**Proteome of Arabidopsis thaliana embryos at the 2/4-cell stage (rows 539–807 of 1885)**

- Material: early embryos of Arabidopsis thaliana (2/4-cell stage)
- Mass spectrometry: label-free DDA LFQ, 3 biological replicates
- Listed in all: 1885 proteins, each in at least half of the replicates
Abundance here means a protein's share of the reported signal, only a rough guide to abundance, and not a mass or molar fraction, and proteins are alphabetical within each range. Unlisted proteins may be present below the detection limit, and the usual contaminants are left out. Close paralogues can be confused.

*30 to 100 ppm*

| symbol | accession | protein name |
| --- | --- | --- |
| ABCC5 | Q7GB25 | ABC transporter C family member 5 |
| ABCF3 | Q8H0V6 | ABC transporter F family member 3 |
| ACA8 | Q9LF79 | Calcium-transporting ATPase 8, plasma membrane-type |
| ACCT2 | Q8S4Y1 | Acetyl-CoA acetyltransferase 2 |
| ACO1 | Q42560 | Aconitate hydratase 1 |
| ACO3 | Q9SIB9 | Aconitate hydratase 3, mitochondrial |
| ADNT1 | O04619 | Mitochondrial adenine nucleotide transporter ADNT1 |
| AGO10 | Q9XGW1 | Protein argonaute 10 |
| AGP31 | Q9FZA2 | Non-classical arabinogalactan protein 31 |
| AHA2 | P19456 | ATPase 2, plasma membrane-type |
| AKHSDH1 | Q9SA18 | Bifunctional aspartokinase/homoserine dehydrogenase 1, chloroplastic |
| ALAAT1 | F4I7I0 | Alanine aminotransferase 1, mitochondrial |
| ALDH12A1 | Q8VZC3 | Delta-1-pyrroline-5-carboxylate dehydrogenase 12A1, mitochondrial |
| ALDH2B4 | Q9SU63 | Aldehyde dehydrogenase family 2 member B4, mitochondrial |
| ALDH6B2 | Q0WM29 | Methylmalonate-semialdehyde dehydrogenase [acylating], mitochondrial |
| ANN2 | Q9XEE2 | Annexin D2 |
| APC1 | Q9FFF9 | Anaphase-promoting complex subunit 1 |
| ASP5 | P46248 | Aspartate aminotransferase, chloroplastic |
| At1g06910 | AT1G06910 | TRFL7 |
| At1g07830 | AT1G07830 | Large ribosomal subunit protein uL29m |
| At1g16870 | AT1G16870 | Small ribosomal subunit protein mS29 |
| At1g22410 | AT1G22410 | Phospho-2-dehydro-3-deoxyheptonate aldolase |
| At1g23100 | AT1G23100 | Protein groES |
| At1g23190 | O49299 | Probable phosphoglucomutase, cytoplasmic 1 |
| At1g26750 | AT1G26750 | Small ribosomal subunit protein mS23 |
| At1g32060 | P25697 | Phosphoribulokinase, chloroplastic |
| At1g33680 | AT1G33680 | KH domain-containing protein |
| At1g35220 | AT1G35220 | FAM91 carboxy-terminus protein |
| At1g53050 | AT1G53050 | F8L10.9 protein |
| At1g53760 | AT1G53760 | (thale cress) hypothetical protein |
| At1g56140 | C0LGH3 | Probable LRR receptor-like serine/threonine-protein kinase At1g56140 |
| AT1G58220.1 | AT1G58220.1 |  |
| At1g64880 | AT1G64880 | S5 DRBM domain-containing protein |
| At1g66070 | AT1G66070 | Eukaryotic translation initiation factor 3 subunit J |
| AT1G70770.1 | AT1G70770.1 |  |
| At1g72550 | Q9SGE9 | Phenylalanine--tRNA ligase beta subunit, cytoplasmic |
| At1g73230 | Q9CAT7 | Nascent polypeptide-associated complex subunit beta |
| At1g76010 | AT1G76010 | Uncharacterized protein At1g76010 |
| At1g79260 | O64527 | Peroxynitrite isomerase Rv2717c |
| At1g80030 | AT1G80030 | AT1G80030 protein |
| At2g02770 | AT2G02770 | 4'-phosphopantetheinyl transferase domain protein |
| At2g20490 | Q93XX8 | H/ACA ribonucleoprotein complex subunit 3-like protein |
| At2g25670 | AT2G25670 | (thale cress) hypothetical protein |
| At2g25730 | AT2G25730 | Zinc finger FYVE domain protein |
| At2g28360 | AT2G28360 | SIT4 phosphatase-associated family protein |
| At2g33410 | AT2G33410 | RRM domain-containing protein |
| AT2G37620.1 | AT2G37620.1 |  |
| At2g37690 | AT2G37690 | phosphoribosylaminoimidazole carboxylase |
| At2g37990 | Q9SH88 | Ribosome biogenesis regulatory protein homolog |
| At2g40290 | Q9SIZ2 | Eukaryotic translation initiation factor 2 subunit alpha homolog |
| At2g47640 | AT2G47640 | Small nuclear ribonucleoprotein Sm D2 |
| At3g01800 | AT3G01800 | Ribosome-recycling factor, chloroplastic |
| At3g02200 | AT3G02200 | Eukaryotic translation initiation factor 3 subunit M |
| At3g03100 | Q9M9M9 | Probable NADH dehydrogenase [ubiquinone] 1 alpha subcomplex subunit 12 |
| At3g03130 | AT3G03130 | LisH domain-like protein |
| At3g08030 | AT3G08030 | Uncharacterized protein At3g08030 |
| At3g11400 | AT3G11400 | Eukaryotic translation initiation factor 3 subunit like protein |
| At3g12390 | Q9LHG9 | Nascent polypeptide-associated complex subunit alpha-like protein 1 |
| At3g12800 | Q9LTV6 | Peroxisomal 2,4-dienoyl-CoA reductase [(3E)-enoyl-CoA-producing] |
| At3g13930 | Q8RWN9 | Dihydrolipoyllysine-residue acetyltransferase component 2 of pyruvate dehydrogenase complex, mitochondrial |
| AT3G18035.1 | AT3G18035.1 |  |
| At3g18350 | AT3G18350 | Uncharacterized protein |
| At3g22845 | Q9LIL4 | Transmembrane emp24 domain-containing protein p24beta3 |
| At3g23540 | AT3G23540 | Serine aminopeptidase S33 domain-containing protein |
| At3g23620 | Q9LUG5 | Ribosome production factor 2 homolog |
| At3g47520 | Q9SN86 | Malate dehydrogenase, chloroplastic |
| At3g56120 | Q93YU6 | tRNA (guanine(37)-N(1))-methyltransferase 1 |
| At3g58660 | AT3G58660 | (thale cress) hypothetical protein |
| At4g00390 | O23063 | Probable transcription factor At4g00390 |
| AT4G00860.1 | AT4G00860.1 |  |
| At4g09150 | AT4G09150 | T-complex protein 11 |
| At4g13720 | Q8L968 | Inosine triphosphate pyrophosphatase |
| At4g24830 | Q9SZX3 | Argininosuccinate synthase, chloroplastic |
| At4g28440 | O49453 | Uncharacterized protein At4g28440 |
| At4g31340 | AT4G31340 | Uncharacterized protein At4g31340 |
| At4g31350 | AT4G31350 | Core-2/I-branching beta-1,6-N-acetylglucosaminyltransferase family protein |
| At4g31480 | Q9SV21 | Coatomer subunit beta-1 |
| At4g32260 | AT4G32260 | ATPase b'-subunit |
| At4g36080 | AT4G36080 | ATM-like protein |
| At4g38890 | Q9T0J6 | tRNA-dihydrouridine(47) synthase [NAD(P)(+)]-like |
| At5g06360 | AT5G06360 | Ribosome biogenesis protein NSA2 homolog |
| At5g08270 | AT5G08270 | C5orf35 |
| At5g08530 | Q9FNN5 | NADH dehydrogenase [ubiquinone] flavoprotein 1, mitochondrial |
| At5g08630 | AT5G08630 | Uncharacterized protein At5g08630 |
| AT5G10200.1 | AT5G10200.1 |  |
| At5g10920 | Q9LEU8 | Argininosuccinate lyase, chloroplastic |
| AT5G11170.1 | AT5G11170.1 |  |
| At5g12410 | AT5G12410 | THUMP domain-containing protein |
| AT5G13420.1 | AT5G13420.1 |  |
| At5g14590 | Q8LPJ5 | Isocitrate dehydrogenase [NADP], chloroplastic/mitochondrial |
| AT5G14670.2 | AT5G14670.2 |  |
| At5g19540 | AT5G19540 | Thermosome subunit gamma |
| At5g20160 | AT5G20160 | H/ACA ribonucleoprotein complex subunit 2 |
| At5g28840 | Q93VR3 | GDP-mannose 3,5-epimerase |
| AT5G35430.1 | AT5G35430.1 |  |
| At5g37475 | AT5G37475 | Eukaryotic translation initiation factor 3 subunit J |
| AT5G40490.1 | AT5G40490.1 |  |
| At5g42570 | AT5G42570 | Endoplasmic reticulum transmembrane protein |
| At5g46070 | AT5G46070 | Uncharacterized protein At5g46070 |
| At5g47890 | Q9FIJ2 | NADH dehydrogenase [ubiquinone] 1 alpha subcomplex subunit 2 |
| At5g57460 | AT5G57460 | AT5G57460 protein |
| At5g59480 | AT5G59480 | Putative ripening-related protein-like |
| At5g60050 | Q9LVG9 | BTB/POZ domain-containing protein At5g60050 |
| At5g61240 | AT5G61240 | Cf-5 disease resistance protein-like |
| At5g61970 | AT5G61970 | Signal recognition particle subunit SRP68 |
| AT5G64420.1 | AT5G64420.1 |  |
| At5g67630 | AT5G67630 | RuvB-like helicase |
| B'GAMMA | Q8RW96 | Serine/threonine protein phosphatase 2A 59 kDa regulatory subunit B' gamma isoform |
| BAN | Q9SEV0 | Anthocyanidin reductase |
| BIG | Q9SRU2 | Auxin transport protein BIG |
| BXL6 | Q9LXA8 | Probable beta-D-xylosidase 6 |
| CAC2 | O04983 | Biotin carboxylase, chloroplastic |
| CAD9 | P42734 | Probable cinnamyl alcohol dehydrogenase 9 |
| CARB | Q42601 | Carbamoyl phosphate synthase arginine-specific large chain, chloroplastic |
| CASP | Q9LS42 | Protein CASP |
| CBR1 | Q9ZNT1 | NADH--cytochrome b5 reductase 1 |
| CML27 | Q9LE22 | Probable calcium-binding protein CML27 |
| CMT3 | Q94F88 | DNA (cytosine-5)-methyltransferase CMT3 |
| COX5B-1 | Q9LW15 | Cytochrome c oxidase subunit 5b-1, mitochondrial |
| COX5B-2 | Q9SSB8 | Cytochrome c oxidase subunit 5b-2, mitochondrial |
| CP29A | Q43349 | 29 kDa ribonucleoprotein, chloroplastic |
| CPN60B1 | P21240 | Chaperonin 60 subunit beta 1, chloroplastic |
| CSD3 | Q9FK60 | Superoxide dismutase [Cu-Zn] 3 |
| CSI1 | F4IIM1 | Protein CELLULOSE SYNTHASE INTERACTIVE 1 |
| CSP2 | Q41188 | Cold shock protein 2 |
| CYP18-2 | Q9SIH1 | Peptidyl-prolyl cis-trans isomerase CYP18-2 |
| DDI1 | Q1EBV4 | Protein DNA-DAMAGE INDUCIBLE 1 |
| DSK2A | Q9SII9 | Ubiquitin domain-containing protein DSK2a |
| DSP4 | Q9FEB5 | Phosphoglucan phosphatase DSP4, chloroplastic |
| ECA3 | Q9SY55 | Calcium-transporting ATPase 3, endoplasmic reticulum-type |
| ECA4 | Q9XES1 | Calcium-transporting ATPase 4, endoplasmic reticulum-type |
| EIF4A3 | Q94A52 | Eukaryotic initiation factor 4A-III homolog |
| EIF4G | Q76E23 | Eukaryotic translation initiation factor 4G |
| ELF5A-3 | Q9C505 | Eukaryotic translation initiation factor 5A-3 |
| EMB1027 | O23247 | Arginine--tRNA ligase, chloroplastic/mitochondrial |
| FDH | Q570B4 | 3-ketoacyl-CoA synthase 10 |
| FER1 | Q39101 | Ferritin-1, chloroplastic |
| FH14 | Q9C6S1 | Formin-like protein 14 |
| FKBP53 | Q93ZG9 | Peptidyl-prolyl cis-trans isomerase FKBP53 |
| FLR1 | Q9LH52 | Leucine-rich repeat protein FLOR 1 |
| FQR1 | Q9LSQ5 | NAD(P)H dehydrogenase (quinone) FQR1 |
| GAMMACA3 | Q94AU7 | Gamma carbonic anhydrase 3, mitochondrial |
| GAPA1 | P25856 | Glyceraldehyde-3-phosphate dehydrogenase GAPA1, chloroplastic |
| GAPC2 | Q9FX54 | Glyceraldehyde-3-phosphate dehydrogenase GAPC2, cytosolic |
| GDH1 | Q43314 | Glutamate dehydrogenase 1 |
| GDH2 | Q38946 | Glutamate dehydrogenase 2 |
| GDPDL4 | Q9FJ62 | Glycerophosphodiester phosphodiesterase GDPDL4 |
| GLN1-3 | Q9LVI8 | Glutamine synthetase cytosolic isozyme 1-3 |
| GLT1 | Q9LV03 | Glutamate synthase 1 [NADH], chloroplastic |
| GRF7 | Q96300 | 14-3-3-like protein GF14 nu |
| GYRA | Q9CAF6 | DNA gyrase subunit A, chloroplastic/mitochondrial |
| HCF136 | O82660 | Photosystem II stability/assembly factor HCF136, chloroplastic |
| HIR1 | Q9FM19 | Hypersensitive-induced response protein 1 |
| HMGA | Q43386 | HMG-Y-related protein A |
| HOP2 | Q5XEP2 | Hsp70-Hsp90 organizing protein 2 |
| HPR2 | Q9CA90 | Glyoxylate/hydroxypyruvate reductase A HPR2 |
| HSP70-3 | O65719 | Heat shock 70 kDa protein 3 |
| HSP90-6 | F4JFN3 | Heat shock protein 90-6, mitochondrial |
| IPK | Q8H1F7 | Isopentenyl phosphate kinase |
| KAB1 | O23016 | Probable voltage-gated potassium channel subunit beta |
| KIN17 | Q9ZVU5 | KIN17-like protein |
| KU70 | Q9FQ08 | ATP-dependent DNA helicase 2 subunit KU70 |
| LA1 | Q93ZV7 | La protein 1 |
| LARP1A | Q940X9 | La-related protein 1A |
| LHCB4.1 | Q07473 | Chlorophyll a-b binding protein CP29.1, chloroplastic |
| LPD1 | A8MS68 | Dihydrolipoyl dehydrogenase 1, chloroplastic |
| LTP1 | Q42589 | Non-specific lipid-transfer protein 1 |
| LTP3 | Q9LLR7 | Non-specific lipid-transfer protein 3 |
| MAP65-1 | Q9FLP0 | 65-kDa microtubule-associated protein 1 |
| MBP1 | Q9SAV0 | Myrosinase-binding protein 1 |
| METK4 | Q9LUT2 | S-adenosylmethionine synthase 4 |
| MORF5 | Q9C7Y2 | Multiple organellar RNA editing factor 5, chloroplastic/mitochondrial |
| MPPalpha1 | Q9ZU25 | Probable mitochondrial-processing peptidase subunit alpha-1, mitochondrial |
| MPT3 | Q9FMU6 | Mitochondrial phosphate carrier protein 3, mitochondrial |
| MSD1 | O81235 | Superoxide dismutase [Mn] 1, mitochondrial |
| MTHFR1 | Q9SE60 | Methylenetetrahydrofolate reductase (NADH) 1 |
| NFD3 | Q8VZT8 | Small ribosomal subunit protein uS11m |
| NLP1 | Q8H111 | Protein NLP1 |
| NOP2A | Q9FG73 | 25S rRNA (cytosine-C(5))-methyltransferase NOP2A |
| NOP5-1 | O04658 | Probable nucleolar protein 5-1 |
| NRP1 | Q9CA59 | NAP1-related protein 1 |
| NSN1 | Q9M8Z5 | Guanine nucleotide-binding protein-like NSN1 |
| NUG2 | Q9C923 | Nuclear/nucleolar GTPase 2 |
| NUP155 | F4HXV6 | Nuclear pore complex protein NUP155 |
| OVA9 | Q8W4F3 | Glutamine--tRNA ligase, cytoplasmic |
| PAA2 | O81147 | Proteasome subunit alpha type-6-B |
| PBB1 | O23710 | Proteasome subunit beta type-7-A |
| PCMP-H56 | Q9LUJ2 | Pentatricopeptide repeat-containing protein At3g22690 |
| PCO3 | Q1G3U6 | Plant cysteine oxidase 3 |
| PDC1 | O82647 | Pyruvate decarboxylase 1 |
| PER12 | Q96520 | Peroxidase 12 |
| PES | Q9LYK7 | Pescadillo homolog |
| PI4KA1 | Q9SXA1 | Phosphatidylinositol 4-kinase alpha 1 |
| PKP2 | Q9FLW9 | Plastidial pyruvate kinase 2 |
| PMDH1 | O82399 | Malate dehydrogenase 1, peroxisomal |
| POL2A | F4HW04 | DNA polymerase epsilon catalytic subunit A |
| PRA1B1 | Q9LYN0 | PRA1 family protein B1 |
| PRL1 | Q42384 | Protein pleiotropic regulatory locus 1 |
| PRXIIE | Q949U7 | Peroxiredoxin-2E, chloroplastic |
| psaB | P56767 | Photosystem I P700 chlorophyll a apoprotein A2 |
| PSAD2 | Q9SA56 | Photosystem I reaction center subunit II-2, chloroplastic |
| PSBP1 | Q42029 | Oxygen-evolving enhancer protein 2-1, chloroplastic |
| PYRD | P32746 | Dihydroorotate dehydrogenase (quinone), mitochondrial |
| QCR7-1 | Q9SUU5 | Cytochrome b-c1 complex subunit 7-1, mitochondrial |
| QCR9 | Q9LXJ2 | Cytochrome b-c1 complex subunit 9, mitochondrial |
| RBG4 | Q9LIS2 | Glycine-rich RNA-binding protein 4, mitochondrial |
| RBP45A | Q9FPJ8 | Polyadenylate-binding protein RBP45A |
| RBR1 | Q9LKZ3 | Retinoblastoma-related protein 1 |
| RD21A | P43297 | Cysteine proteinase RD21A |
| RFC2 | Q9CAM7 | Replication factor C subunit 2 |
| RFC3 | Q8VXX4 | Replication factor C subunit 3 |
| RGGB | O23593 | RGG repeats nuclear RNA binding protein B |
| RH11 | Q8LA13 | DEAD-box ATP-dependent RNA helicase 11 |
| RH48 | Q9C8S9 | Probable DEAD-box ATP-dependent RNA helicase 48 |
| RH5 | Q9C551 | DEAD-box ATP-dependent RNA helicase 5 |
| RH53 | Q9LUW5 | DEAD-box ATP-dependent RNA helicase 53, mitochondrial |
| RH9 | Q9LUW6 | DEAD-box ATP-dependent RNA helicase 9, mitochondrial |
| RNR1 | Q9SJ20 | Ribonucleoside-diphosphate reductase large subunit |
| RNU1 | Q42404 | U1 small nuclear ribonucleoprotein 70 kDa |
| RPL13AD | Q9FKC0 | Large ribosomal subunit protein uL13w |
| RPL18B | P42791 | Large ribosomal subunit protein eL18y |
| RPL26B | Q9FJX2 | Large ribosomal subunit protein uL24y |
| RPL3A | Q9SKX4 | Large ribosomal subunit protein uL3c |
| RPL5B | P49227 | Large ribosomal subunit protein uL18y |
| RPL7D | Q9LHP1 | Large ribosomal subunit protein uL30w |
| RPN12A | Q9SGW3 | 26S proteasome non-ATPase regulatory subunit 8 homolog A |
| RPN2A | O48844 | 26S proteasome non-ATPase regulatory subunit 1 homolog A |
| rpoC2 | P56764 | DNA-directed RNA polymerase subunit beta'' |
| RPP1A | Q8LCW9 | Large ribosomal subunit protein P1w |
| RPS10A | Q9SW09 | Small ribosomal subunit protein eS10z |
| RPS12A | Q9S9P1 | Small ribosomal subunit protein eS12z |
| RPS15AA | P42798 | Small ribosomal subunit protein uS8z/uS8w |
| RPS21C | Q3E902 | Small ribosomal subunit protein eS21y |
| RPS28A | Q9SR73 | Small ribosomal subunit protein eS28z/eS28y |
| RPT2A | Q9SZD4 | 26S proteasome regulatory subunit 4 homolog A |
| RPT6A | Q9C5U3 | 26S proteasome regulatory subunit 8 homolog A |
| RTEL1 | F4HQE2 | Regulator of telomere elongation helicase 1 homolog |
| RZ1C | Q8RWN5 | Glycine-rich RNA-binding protein RZ1C |
| SAC3B | F4JAU2 | SAC3 family protein B |
| SAM2 | P17562 | S-adenosylmethionine synthase 2 |
| SAR1A | O04834 | Small COPII coat GTPase SAR1A |
| SBT1.3 | Q9FLI4 | Subtilisin-like protease SBT1.3 |
| SBT1.7 | O65351 | Subtilisin-like protease SBT1.7 |
| SBT3.14 | Q9SVT4 | Subtilisin-like protease SBT3.14 |
| SBT4.9 | Q9FIM5 | Subtilisin-like protease SBT4.9 |
| SCL33 | Q9SEU4 | Serine/arginine-rich SC35-like splicing factor SCL33 |
| SE | Q9ZVD0 | Serrate RNA effector molecule |
| SEC31B | Q8L611 | Protein transport protein SEC31 homolog B |
| SKS1 | Q8VXX5 | Monocopper oxidase-like protein SKS1 |
| SPDSYN2 | O48661 | Spermidine synthase 2 |
| SRP19 | Q943Z6 | Signal recognition particle 19 kDa protein |
| SSRP1 | Q05153 | FACT complex subunit SSRP1 |
| SUFE1 | Q84W65 | SufE-like protein 1, chloroplastic/mitochondrial |
| THRRS | O04630 | Threonine--tRNA ligase, mitochondrial 1 |
| TIC214 | P56785 | Protein TIC 214 |
| TIF3D1 | P56820 | Eukaryotic translation initiation factor 3 subunit D |
| TIM44-2 | Q5XF06 | Mitochondrial import inner membrane translocase subunit TIM44-2 |
| TOM5 | Q9SD80 | Mitochondrial import receptor subunit TOM5 homolog |
| TPL | Q94AI7 | Protein TOPLESS |
| U2A' | P43333 | U2 small nuclear ribonucleoprotein A' |
| UBP14 | Q8L6Y1 | Ubiquitin carboxyl-terminal hydrolase 14 |
| UCR1-1 | Q94JS0 | Cytochrome b-c1 complex subunit Rieske-1, mitochondrial |
| UCRY | Q94K78 | Cytochrome b-c1 complex subunit 10, mitochondrial |
| VIP6 | B5X0I6 | Protein CTR9 homolog |
| VIR | F4J8G7 | Protein virilizer homolog |
| WEB1 | O48724 | Protein WEAK CHLOROPLAST MOVEMENT UNDER BLUE LIGHT 1 |
| XI-K | F4K5J1 | Myosin-17 |
| XTH4 | Q39099 | Xyloglucan endotransglucosylase/hydrolase protein 4 |
| YAO | Q9M0V4 | U3 snoRNP-associated protein-like YAO |